# SPAC4A8.06c – AB hydrolase superfamily protein C4A8.06c in Schizosaccharomyces pombe [O14158]

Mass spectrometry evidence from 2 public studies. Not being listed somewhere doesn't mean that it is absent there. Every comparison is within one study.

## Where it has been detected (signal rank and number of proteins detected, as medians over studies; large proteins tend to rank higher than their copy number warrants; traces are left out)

  cultured cells; #2500 of 3600 (1 study)

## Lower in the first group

  Schizosaccharomyces pombe whole-cell lysates; phosphate-free medium for 4 h vs before starvation: 1.3-fold
  Schizosaccharomyces pombe whole-cell lysates; phosphate-free medium for 8 h vs before starvation: 1.7-fold
  Schizosaccharomyces pombe whole-cell lysates; phosphate-free medium for 12 h vs before starvation: 1.8-fold
  Schizosaccharomyces pombe whole-cell lysates; phosphate-free medium for 24 h vs before starvation: 2.2-fold